Title: Probable glycosyl transferase (PA5004), Pseudomonas aeruginosa

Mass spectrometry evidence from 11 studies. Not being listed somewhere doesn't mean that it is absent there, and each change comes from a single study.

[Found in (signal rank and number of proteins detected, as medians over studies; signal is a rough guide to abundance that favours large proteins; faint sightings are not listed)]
  cultured cells (Pseudomonas aeruginosa with Pseudomonas phage WCHPA-P1)	#490 of 3400 (1 study)
  cultured cells (Pseudomonas aeruginosa with Pseudomonas phage phiKZ)	#550 of 3000 (2 studies, 520 to 580)
  cultured cells	#1100 of 2800 (9 studies, middle half 870 to 1100)
  intracellular in epithelial cells (Pseudomonas aeruginosa with Homo sapiens)	#1500 of 4200 (1 study)

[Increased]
  carbenicillin (4 h) vs untreated 4 h control [Pseudomonas aeruginosa clinical isolate LESB58 grown in cation-adjusted Mueller-Hinton broth]: 2.1-fold (n=4)

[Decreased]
  oxaborole-resistant mutant 5 vs wild type [Pseudomonas aeruginosa cultured in LB medium to early stationary phase]: 1.6-fold (n=4)
  oxaborole-resistant mutant 7 vs wild type [Pseudomonas aeruginosa cultured in LB medium to early stationary phase]: 1.6-fold (n=4)
  oxaborole-resistant mutant 10 vs wild type [Pseudomonas aeruginosa cultured in LB medium to early stationary phase]: 1.7-fold (n=4)
  oxaborole-resistant mutant 11 vs wild type [Pseudomonas aeruginosa cultured in LB medium to early stationary phase]: 2-fold (n=4)